Pseudomonas putida oprE Porin E

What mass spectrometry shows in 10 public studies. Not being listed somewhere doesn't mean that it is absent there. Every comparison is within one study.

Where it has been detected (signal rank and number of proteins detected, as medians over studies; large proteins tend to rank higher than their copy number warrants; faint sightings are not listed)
  cultured cells; rank 240 of 1900 (10 studies, middle half 170 to 310)

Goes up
  acetate vs glucose as carbon source, in Pseudomonas putida KT2440 wild-type strain cultures: 2x (n=3)
  CRISPRi PP_0368+PP_0437 vs control strain, in Pseudomonas putida KT2440 CRISPRi strains engineered for isoprenol production: 1.8x (n=3)
  CRISPRi PP_0812+PP_0815+PP_2136 vs control strain, in Pseudomonas putida KT2440 CRISPRi strains engineered for isoprenol production: 1.5x (n=3)

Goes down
  fleQ deletion vs parent strain, in engineered Pseudomonas putida KT2440 strain 2162 cells: 2x (n=4)
  gacA deletion vs parent strain, in engineered Pseudomonas putida KT2440 strain 2162 cells: 1.9x (n=4)
  glucose with acetate vs glucose alone, in Pseudomonas putida KT2440 wild-type strain cultures: 6.7x (n=3)
  acetate-evolved clone vs parental strain, both grown in 100 mM acetate, in genome-reduced Pseudomonas putida KT2440 SEM1.4 cells grown on acetate minimal medium: 1.7x (n=4)